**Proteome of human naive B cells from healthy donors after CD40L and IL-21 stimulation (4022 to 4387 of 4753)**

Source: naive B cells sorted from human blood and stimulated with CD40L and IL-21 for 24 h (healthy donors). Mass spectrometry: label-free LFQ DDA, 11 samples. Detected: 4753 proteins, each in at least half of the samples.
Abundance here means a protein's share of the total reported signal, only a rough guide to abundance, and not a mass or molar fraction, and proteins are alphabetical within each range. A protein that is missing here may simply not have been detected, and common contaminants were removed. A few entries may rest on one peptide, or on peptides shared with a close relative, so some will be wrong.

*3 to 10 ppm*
gene	accession
ABHD16A	O95870
ADCY1	Q08828
ADI1	Q9BV57
AK6/TAF9	Q9Y3D8
AKAP11	Q9UKA4
AKAP17A	Q02040
ALDH4A1	P30038
APOBR	Q0VD83
APOL2	Q9BQE5
ARID4A	P29374
ARIH2	O95376
ATE1	O95260
ATG7	O95352
ATP2C1	P98194
ATP6AP1	Q15904
ATXN2	Q99700
B4GALT1	P15291
BAG1	Q99933
BIRC6	Q9NR09
BLOC1S6	Q9UL45
BTN3A3/BTN3A2/BTN3A1	O00478
C5orf22	Q49AR2
CARD16	Q5EG05
CASP2	P42575
CASP9	P55211
CCDC59	Q9P031
CCM2	Q9BSQ5
CCR6	P51684
CD46	P15529
CDH2	P19022
CDH5	P33151
CDIPT	O14735
CENPB	P07199
CEP120	Q8N960
CEPT1	Q9Y6K0
CHCHD5	Q9BSY4
CHP1	Q99653
CMC2	Q9NRP2
CNOT7	Q9UIV1
CNST	Q6PJW8
COL1A2	P08123
COMMD4	Q9H0A8
COX19	Q49B96
CPSF3L	1106
CRIPT	Q9P021
CSNK1D/CSNK1E	P48730
CYB5R4	Q7L1T6
DDB2	Q92466
DNTTIP1	Q9H147
DUSP11	O75319
EEF1A2	Q05639
EIF2D	P41214
EIF4G3	O43432
ELP3	Q9H9T3
F9	P00740
FAM172A	1708
FAM175A	1709
FAM208B	1715
FAM60A	1729
FAM65A	1730
FAM76B	Q5HYJ3
FAM91A1	Q658Y4
FAM96A	1735
FBLN1	P23142
FCF1	Q9Y324
FIBP	O43427
FLAD1	Q8NFF5
FSTL1	Q12841
GABPB1	Q06547
GALK2	Q01415
GANC	Q8TET4
GAPT	Q8N292
GBP5	Q96PP8
GEMIN6	Q8WXD5
GFER	P55789
GIMAP4	Q9NUV9
GNG10	P50151
GPHN	Q9NQX3
GTF2H2C/GTF2H2	Q6P1K8
GTF2H3	Q13889
GTPBP10	A4D1E9
H6PD	O95479
HECTD1	Q9ULT8
HM13	Q8TCT9
HMGCR	P04035
HSF1	Q00613
HSPA13	P48723
IL2RG	P31785
IL4I1	Q96RQ9
INTS10	Q9NVR2
INTS4	Q96HW7
INTS5	Q6P9B9
ITPR3	Q14573
KCMF1	Q9P0J7
KCTD12	Q96CX2
KIF13B	Q9NQT8
KIN	O60870
KTI12	Q96EK9
LARP4B	Q92615
LCLAT1	Q6UWP7
LGALS7	P47929
LMF2	Q9BU23
LRRC41	Q15345
LYST	Q99698
MALSU1	Q96EH3
MAP2K7	O14733
MAPKAPK3	Q16644
MARK3	P27448
MB21D1	2881
MECR	Q9BV79
MED1	Q15648
MED14	O60244
MED20	Q9H944
MED29	Q9NX70
MED8	Q96G25
MEF2BNB	2942
MGAT1	P26572
MKKS	Q9NPJ1
MKRN2	Q9H000
MLST8	Q9BVC4
MMS19	Q96T76
MMTAG2	Q9BU76
MOB2	Q70IA6
MRPL20	Q9BYC9
MRPL21	Q7Z2W9
MRPL33	O75394
MRPL53	Q96EL3
MRPS11	P82912
MRPS24	Q96EL2
MRPS28	Q9Y2Q9
MT-ND5	P03915
MTCH1	Q9NZJ7
MTHFR	P42898
NACC1	Q96RE7
NCOR2	Q9Y618
NDC1	Q9BTX1
NDUFA3	O95167
NDUFAF3	Q9BU61
NENF	Q9UMX5
NFATC2IP	Q8NCF5
NFKBIB	Q15653
NIN	Q8N4C6
NKAP	Q8N5F7
NOM1	Q5C9Z4
NOTCH2	Q04721
NRP2	O60462
NSUN4	Q96CB9
NUDT4/NUDT11/NUDT10	Q9NZJ9
NUFIP2	Q7Z417
NXT2	Q9NPJ8
OSBPL11	Q9BXB4
OXLD1	Q5BKU9
PAG1	Q9NWQ8
PAK1	Q13153
PARP4	Q9UKK3
PAX2	Q02962
PCCB	P05166
PCDH12	Q9NPG4
PDE6D	O43924
PDK1	Q15118
PEX14	O75381
PEX16	Q9Y5Y5
PFKFB2	O60825
PHC3	Q8NDX5
PHF14	O94880
PLCL2	Q9UPR0
POLR3B	Q9NW08
POLR3D	P05423
PPP2R5A	Q15172
PREPL	Q4J6C6
PRNP	4023
PRPF18	Q99633
PTK2	Q05397
PTMS	P20962
PTPRE	P23469
QRSL1	Q9H0R6
QSOX2	Q6ZRP7
RAB5A	P20339
RASA1	P20936
REPIN1	Q9BWE0
RFXANK	O14593
RHOT1	Q8IXI2
RINT1	Q6NUQ1
RMDN3	Q96TC7
RNF7	Q9UBF6
ROMO1	P60602
RPRD1A	Q96P16
RSBN1L	Q6PCB5
RSL24D1	Q9UHA3
SCFD2	Q8WU76
SCRN2	Q96FV2
SDPR	4645
SELT	4674
SENP3	Q9H4L4
SFXN2	Q96NB2
SH2D3C	Q8N5H7
SIRT1	Q96EB6
SIRT3	Q9NTG7
SLAMF7	Q9NQ25
SLC15A4	Q8N697
SLC25A13	Q9UJS0
SLC25A46	Q96AG3
SLC27A4	Q6P1M0
SMCR8	Q8TEV9
SMEK2	4866
SMG7	Q92540
SNF8	Q96H20
SNX29P2	Q8IUI4
SPARCL1	Q14515
SPG20	4952
SPPL2A	Q8TCT8
SRBD1	Q8N5C6
STARD7	Q9NQZ5
STK38L	Q9Y2H1
STX3	Q13277
TAPT1	Q6NXT6
TBC1D24	Q9ULP9
TBCD	Q9BTW9
TBRG4	Q969Z0
TCF25	Q9BQ70
TDP2	O95551
TIMM22	Q9Y584
TMEM154	Q6P9G4
TMEM256	Q8N2U0
TMEM87B	Q96K49
TMF1	P82094
TMLHE	Q9NVH6
TMUB1	Q9BVT8
TOE1	Q96GM8
TOR1AIP2	5403
TRAPPC12	Q8WVT3
TRAPPC2L	Q9UL33
TRIM4	Q9C037
TRIM56	Q9BRZ2
TRIO	O75962
TRPV1/SHPK	Q8NER1
TSC22D1/TSC22D2	Q15714
TTC27	Q6P3X3
TTC7A	Q9ULT0
TTC9C	Q8N5M4
UBE2G2	P60604
UBIAD1	Q9Y5Z9
UBL4A	P11441
UNC119B	A6NIH7
UQCC1	Q9NVA1
USF2	Q15853
USP36	Q9P275
VAMP4	O75379
VNN2	O95498
VPS72	Q15906
WDR4	P57081
WDR59	Q6PJI9
ZC3H7A	Q8IWR0
ZFP91	Q96JP5
ZMYND8	Q9ULU4
ZNF267	Q14586
ZNF592	Q92610
ZNF593	O00488

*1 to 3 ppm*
gene	accession
ACOX3	O15254
AES	120
AKAP9	Q99996
ALG10B/ALG10	Q5I7T1
ALG13	Q9NP73
ARMCX3	Q9UH62
ASCC1	Q8N9N2
BSDC1	Q9NW68
C14orf1	589
C15orf40	Q8WUR7
C5orf51	634
CC2D1A	Q6P1N0
CCNY	Q8ND76
CDC16	Q13042
CDK17	Q00537
CDK4	P11802
CERS4	Q9HA82
COG3	Q96JB2
COG5	Q9UP83
CRAT	P43155
CRTC3	Q6UUV7
CTSG	P08311
DENND4C	Q5VZ89
DHX29	Q7Z478
DNAAF5	Q86Y56
DNAJB2	P25686
DOHH	Q9BU89
DUSP12	Q9UNI6
DYNC1LI2	O43237
EHBP1L1	Q8N3D4
EMILIN2	Q9BXX0
EPM2AIP1	Q7L775
FAM207A	1713
FCRL1	Q96LA6
GLA	P06280
GPATCH11	Q8N954
GTF3C3	Q9Y5Q9
GUSB	P08236
GZMA	P12544
HIF1AN	Q9NWT6
IFNGR1	P15260
IGFBP6	P24592
ING5	Q8WYH8
IRF2BP1	Q8IU81
ITGAM	P11215
KIAA0907	2577
LCP2	Q13094
MED22	Q15528
MED27	Q6P2C8
MORC2	Q9Y6X9
MPC2	O95563
MRM1	Q6IN84
MTIF2	P46199
MTMR6	Q9Y217
MVK	Q03426
NAA35	Q5VZE5
NCDN	Q9UBB6
NCSTN	Q92542
NISCH	Q9Y2I1
OIT3	Q8WWZ8
PHF10	Q8WUB8
PI4KB	Q9UBF8
PIP4K2C	Q8TBX8
POU2AF1	Q16633
PPP2R1B	P30154
PPP2R5C	Q13362
PRAF2	O60831
PRG2	P13727
PSMG2	Q969U7
PTPN18	Q99952
RAB2B	Q8WUD1
RENBP	P51606
RFXAP	O00287
RGS14	O43566
RNASE6	Q93091
RNF220	Q5VTB9
RP9	Q8TA86
SATB1	Q01826
SELL	P14151
SLC7A1	P30825
SLFN5	Q08AF3
SMG9	Q9H0W8
SPG11	Q96JI7
SPI1	P17947
SPN	P16150
SRGN	P10124
SUN1	O94901
TAF7	Q15545
THEM6	Q8WUY1
THTPA	Q9BU02
TJAP1	Q5JTD0
TLK2	Q86UE8
TMEM120A	Q9BXJ8
TMEM209	Q96SK2
TOR4A	Q9NXH8
TOX4	O94842
TRANK1	O15050
UAP1L1	Q3KQV9
UMAD1	C9J7I0
UNC93B1	Q9H1C4
URB1	O60287
URM1	Q9BTM9
USE1	Q9NZ43
VAMP3	Q15836
VPS13A	Q96RL7
VTI1A	Q96AJ9
YIPF4	Q9BSR8
ZBTB7A	O95365